Danio rerio dock7 – Dedicator of cytokinesis 7

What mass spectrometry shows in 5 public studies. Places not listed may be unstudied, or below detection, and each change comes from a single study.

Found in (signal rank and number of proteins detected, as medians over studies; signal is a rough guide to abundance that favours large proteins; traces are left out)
- ventricle — #380 of 5000 (1 study)
- atrium — #430 of 5300 (1 study)
- larval trunk — #1200 of 5700 (1 study)
- PAC2 cells — #1600 of 6400 (1 study)
- embryo — #2400 of 5700 (2 studies)